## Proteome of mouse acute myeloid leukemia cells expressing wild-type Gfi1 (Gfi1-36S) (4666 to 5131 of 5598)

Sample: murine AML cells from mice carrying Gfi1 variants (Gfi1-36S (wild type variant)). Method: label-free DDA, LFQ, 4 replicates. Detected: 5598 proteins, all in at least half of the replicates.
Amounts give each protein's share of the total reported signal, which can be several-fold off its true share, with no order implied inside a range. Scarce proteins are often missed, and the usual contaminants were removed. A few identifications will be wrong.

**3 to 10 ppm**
gene	accession
5730455P16Rik	Q9CYI0
A430005L14Rik	Q80WR5
Aasdhppt	Q9CQF6
Abcb10	Q9JI39
Abcb1b	P06795
Abcc1	O35379
Abcc4	E9Q236
Abhd16a	Q9Z1Q2
Abhd17b	Q7M759
Acd	Q5EE38
Acox1	Q9R0H0
Adck1	Q9D0L4
Aif1	O70200
Akap11	E9Q777
Akna	Q80VW7
Akt1s1	Q9D1F4
Alcam	Q61490
Alg2	Q9DBE8
Alg3	Q8K2A8
Ankmy2	Q3TPE9
Ano6	Q6P9J9
Ap5b1	Q3TAP4
Ap5z1	Q3U829
Aptx	Q7TQC5
Arb2a	Q3TNH5
Arfip2	Q8K221
Arhgap11a	Q80Y19
Arih2	Q9Z1K6
Arsg	Q3TYD4
Ascc1	Q9D8Z1
Atg4b	Q8BGE6
Atg5	Q99J83
Atg9a	Q68FE2
Atp8b4	A2ANX3
Auh	Q9JLZ3
Bcl7c	O08664
Bcr	Q6PAJ1
Bicra	F8VPZ9
Bloc1s4	Q8VED2
Bmp2k	Q91Z96
Bnip2/Atcay	O54940
Bnip3l	Q9Z2F7
Braf	P28028
Brpf1	B2RRD7
Btd	Q8CIF4
Capn7	Q9R1S8
Casp6	O08738
Casz1	Q9CWL2
Cbx4	O55187
Ccdc117	Q6PB51
Ccdc134	Q8C7V8
Ccdc61	Q3UJV1
Ccdc88a	Q5SNZ0
Ccdc90b	Q8C3X2
Ccnd3	P30282
Ccnl1	Q52KE7
Ccnl2	Q9JJA7
Ccny	Q8BGU5
Cd14	P10810
Cd37	Q61470
Cdc26	Q99JP4
Cdc37l1	Q9CZP7
Cdc42bpg	Q80UW5
Cdca2	Q14B71
Cdca7	Q9D0M2
Cdk17/Cdk16	Q8K0D0
Cdkn2aipnl	Q9D211
Cdkn2c	Q60772
Cdkn2d	Q60773
Cds2	Q99L43
Cdt1	Q8R4E9
Cemip2	Q5FWI3
Cenpa	O35216
Cenpe	Q6RT24
Cep135	Q6P5D4
Cep250	Q60952
Cep350	E9Q309
Chd1l	Q9CXF7
Chmp6	P0C0A3
Chmp7	Q8R1T1
Chst13	D3Z6E3
Cisd3	B1AR13
Clcn7	O70496
Cln3	Q61124
Cln5	Q3UMW8
Cnot4	Q8BT14
Coa3	Q9D2R6
Cog8	Q9JJA2
Col4a1	P02463
Coq4	Q8BGB8
Coq5	Q9CXI0
Crcp	O35427
Crybg3	Q80W49
Csrp2	P97314
Ctdsp1	P58466
D17H6S56E-5	Q91UZ6
D3Ertd751e	Q8BGN2
Dalrd3	Q6PJN8
Dapp1	Q9QXT1
Daxx	O35613
Dcaf5	Q80T85
Dcp1b	Q3U564
Ddx55	Q6ZPL9
Def8	Q99J78
Dennd6a	Q8BH65
Dffb	O54788
Dgkg	Q91WG7
Dhcr7	O88455
Dhps	Q3TXU5
Dhrs11	Q3U0B3
Dhx35	Q8K1G9
Diaph3	Q9Z207
Dmxl1	Q6PNC0
Dnase1l1	Q9D7J6
Dnttip1	Q99LB0
Dolpp1	Q9JMF7
Dop1b	Q3UHQ6
Dph2	Q9CR25
Dusp12	Q9D0T2
Dxo	O70348
Dym	Q8CHY3
E2f4	Q8R0K9
Ear6	Q923L7
Eef1akmt1	Q9CY45
Eef1akmt2	Q9D853
Elf2	Q9JHC9
Elp6	Q8BK75
Emilin2	Q8K482
Eno3	P21550
Epm2aip1	Q8VEH5
Erg28	Q9ERY9
Ergic2	Q9CR89
Fads1	Q920L1
Fahd2a	Q3TC72
Fam234a	Q8C0Z1
Fars2	Q99M01
Fastkd5	Q7TMV3
Fbxo6	Q9QZN4
Fgg	Q8VCM7
Fkbpl	O35450
Fnbp1l	Q8K012
Foxred2	Q3USW5
Fxyd5	P97808
Fyco1	Q8VDC1
Galc	P54818
Ganc	Q8BVW0
Gapt	Q8CB93
Gdap2	Q9DBL2
Gemin6	Q9CX53
Gfi1	P70338
Ggct	Q9D7X8
Ggps1	Q9WTN0
Ghitm	Q91VC9
Gle1	Q8R322
Glipr2	Q9CYL5
Glmn	Q8BZM1
Glul	P15105
Gmpr	Q9DCZ1
Gnl3l	Q6PGG6
Golga7	Q91W53
Gpatch1	Q9DBM1
Gpatch11	Q3UFS4
Gpcpd1	Q8C0L9
Gpr108	Q91WD0
Grsf1	Q8C5Q4
Gse1	Q3U3C9
Gspt2	Q149F3
H2-Aa	P14438
H2-T15	A7VMS2
Haspin	Q9Z0R0
Haus1	Q8BHX1
Haus2	Q9CQS9
Hax1	O35387
Hdhd5	Q91WM2
Hebp1	Q9R257
Helz	Q6DFV5
Helz2	E9QAM5
Hemk2	Q6SKR2
Herpud1	Q9JJK5
Hmg20b	Q9Z104
Hscb	Q8K3A0
Hspbap1	Q8BK58
Hus1	Q8BQY8
Iba57	Q8CAK1
Ibtk	Q6ZPR6
Ifi205a	Q8CGE8
Ifngr1	P15261
Impdh1	P50096
Ino80	Q6ZPV2
Ino80c	Q8BHA0
Iqgap3	F8VQ29
Itfg2	Q91WI7
Itga5	P11688
Itgb1bp1	O35671
Jarid2	Q62315
Kansl3	A2RSY1
Kat5	Q8CHK4
Kat8	Q9D1P2
Kbtbd7	G5E8C2
Kdelr1	Q99JH8
Kdm3a	Q6PCM1
Kdm6a	O70546
Kif20b	Q80WE4
Kin	Q8K339
Knstrn	Q9D9Z1
L3mbtl3	Q8BLB7
Ldhb	P16125
Ldlrap1	Q8C142
Leng8	Q8CBY3
Llph	Q9D945
Lpcat2	Q8BYI6
Lpgat1	Q91YX5
Lrch1	P62046
Lrp1	Q91ZX7
Lrrfip2	Q91WK0
Lss	Q8BLN5
Lyz1	P17897
Maf1	Q9D0U6
Maip1	Q8BHE8
Man1a2	P39098
Map3k1	P53349
Map4k4	P97820
Maskbp3	F6RUI8
Mcl1	P97287
Mcrs1	Q99L90
Mcur1	Q9CXD6
Meaf6	Q2VPQ9
Med18	Q9CZ82
Med22	Q62276
Melk	Q61846
Mettl5	Q8K1A0
Mettl6	Q8BVH9
Mga	A2AWL7
Mib1	Q80SY4
Micu2	Q8CD10
Mindy3	Q9CV28
Mis12	Q9CY25
Mknk1	O08605
Mmp9	P41245
Mmtag2	Q99LX5
Mocs2	Q9Z224
Mplkip	Q9D011
Mrpl2	Q9D773
Mrpl24	Q9CQ06
Mrpl30	Q9D7N6
Mrpl34	Q99N91
Mrpl54	Q9CPW3
Mrpl55	Q9CZ83
Mrps26	Q80ZS3
Ms4a4c	Q3U5N6
Mtg1	Q8R2R6
Mtmr12	Q80TA6
Mtmr2	Q9Z2D1
Myadm	O35682
Myb	P06876
Mybpc2	Q5XKE0
Myh11	O08638
Myl6b	Q8CI43
Nabp2/Nabp1	Q8R2Y9
Natd1	Q9DBW3
Ncoa6	Q9JL19
Nde1/Ndel1	Q9CZA6
Ndufaf1	Q9CWX2
Ndufaf2	Q59J78
Ndufaf4	Q9D1H6
Nfx1	B1AY10
Nfya	P23708
Ngly1	Q9JI78
Nkrf	Q8BY02
Npc1	O35604
Nrde2	Q80XC6
Nrp1	P97333
Nsa2	Q9CR47
Nsmce3	Q9CPR8
Nsun4	Q9CZ57
Nsun5	Q8K4F6
Nt5e	Q61503
Ntmt1	Q8R2U4
Nudt19	P11930
Nudt4/Nudt11/Nudt10	Q8R2U6
Nuf2	Q99P69
Nufip1	Q9QXX8
Ogfod3	Q9D136
Ogg1	O08760
Opa3	Q505D7
Osbpl1a	Q91XL9
Otulinl	Q3TVP5
Ovca2	Q9D7E3
Oxnad1	Q8VE38
Pacc1	Q9D771
Pag1	Q3U1F9
Pagr1a	Q99L02
Pank4	Q80YV4
Parp12	Q8BZ20
Pbx2	O35984
Pcid2	Q8BFV2
Pcp4l1	Q6W8Q3
Pdpr	Q7TSQ8
Pex16	Q91XC9
Pex6	Q99LC9
Pgm2l1	Q8CAA7
Pgs1	Q8BHF7
Phaf1	Q922R1
Phc2	Q9QWH1
Phf23	Q8BSN5
Phrf1	A6H619
Pias4	Q9JM05
Pigu	Q8K358
Pik3cb	Q8BTI9
Pirb	P97484
Pnisr	A2AJT4
Pnpla2	Q8BJ56
Pnpla7	A2AJ88
Poc1a	Q8JZX3
Ppcs	Q8VDG5
Ppfibp1	Q8C8U0
Ppp1r11	Q8K1L5
Ppp2r2d	Q925E7
Prkd3	Q8K1Y2
Proser1	Q5PRE5
Prr14	Q7TPN9
Ptpmt1	Q66GT5
Ptpn12	P35831
Ptpn9	O35239
Ptprj	Q64455
Q5EBG8	Q5EBG8
Q9CRC3	Q9CRC3
Qsox2	Q3TMX7
R3hcc1l	Q8BJM3
R3hdm1	E9Q9Q2
Rab11fip5	Q8R361
Racgap1	Q9WVM1
Rad1	Q9QWZ1
Rad54l	P70270
Rai14	Q9EP71
Ralbp1	Q62172
Rangrf	Q9JIB0
Rapgef2	Q8CHG7
Rassf5	Q5EBH1
Rbm47	Q91WT8
Rchy1	Q9CR50
Retreg2	Q6NS82
Rfk	Q8CFV9
Rgcc	Q9DBX1
Rida	P52760
Rint1	Q8BZ36
Rnf123	Q5XPI3
Rnf13	O54965
Rnf214	Q8BFU3
Rpain	Q9CWY9
Rpp38	Q80UU2
Rps6kb2	Q9Z1M4
Rpusd2	Q149F1
Sbno2	Q7TNB8
Scamp4	Q9JKV5
Scarb1	Q61009
Senp7	Q8BUH8
Serf2	P84102
Sergef	Q80YD6
Sfxn2	Q925N2
Sharpin	Q91WA6
Shoc2	O88520
Sidt2	Q8CIF6
Sik3	Q6P4S6
Sin3b	Q62141
Sirt6	P59941
Slc16a10	Q3U9N9
Slc25a45	Q8CFJ7
Slc30a6	Q8BJM5
Slc35b1	P97858
Slc36a1	Q8K4D3
Slc38a2	Q8CFE6
Slc39a11	Q8BWY7
Slc43a3	A2AVZ9
Slc7a1	Q09143
Slfn5	Q8CBA2
Smad5	P97454
Smarca2	Q6DIC0
Smg8	Q8VE18
Smn1	P97801
Sntb2	Q61235
Snx20	Q9D2Y5
Spart	Q8R1X6
Spata13	Q5DU57
Srcap	E9Q9V7
Srl	Q7TQ48
Srpk2	O54781
Ssh2	Q5SW75
Stard3	Q61542
Stx17	Q9D0I4
Supt7l	Q9CZV5
Syngr2	O55101
Tacc3	Q9JJ11
Tada1	Q99LM9
Taf2	Q8C176
Taf6l	Q8R2K4
Taf7	Q9R1C0
Taf9/Taf9b	Q8VI33
Taok1	Q5F2E8
Tatdn1	Q6P8M1
Tbc1d8b	A3KGB4
Tcf20	Q9EPQ8
Tep1	P97499
Tex2	Q6ZPJ0
Tex30	Q3TUU5
Tfam	P40630
Tfap4	Q9JIZ5
Tgfbrap1	Q3UR70
Tgoln1/Tgoln2	Q62313
Thap12	Q9CUX1
Timm21	Q8CCM6
Tinf2	Q9QXG9
Tle5	P63002
Tm6sf1	P58749
Tmem179b	Q9CY24
Tmem254	P0DN89
Tmem263	Q9DAM7
Tmem39a	Q9CYC3
Tmppe	D3Z286
Tomm5	B1AXP6
Tprkb	Q8QZZ7
Traf6	P70196
Trappc6a	Q78XR0
Trdmt1	O55055
Trem3	Q9JKE1
Trim27	Q62158
Tsen34	Q8BMZ5
Ttc17	E9PVB5
Ttpal	Q9D3D0
Tut1	Q8R3F9
Txlng	Q8BHN1
Tyk2	Q9R117
Ube2h	P62257
Uck1	P52623
Uckl1	Q91YL3
Upf3b	Q3ULL6
Uqcc1	Q9CWU6
Uqcc5	Q8C1Q6
Usp22/Usp27x	Q5DU02
Utp3	Q9JI13
Vars2	Q3U2A8
Vhl	P40338
Vma12	Q5SYH2
Vps8	Q0P5W1
Wbp4	Q61048
Wdfy2	Q8BUB4
Wdr59	Q8C0M0
Wdr89	Q9D0R9
Wdtc1	Q80ZK9
Wipi2	Q80W47
Xxylt1	Q3U4G3
Yipf6	Q8BR70
Zbtb11	G5E8B9
Zc3h7a	E9PWW6
Zc3h7b	F8VPP8
Zfp871	Q80XN4
Zfyve1	Q810J8
Znf24	Q91VN1
Znf281	Q99LI5
Znf385a	Q8VD12
Znf598	Q80YR4
Znf668	Q8K2R5
Znf687	Q9D2D7
Znhit3	Q9CQK1
Znrf2	Q71FD5
Zscan26	Q5RJ54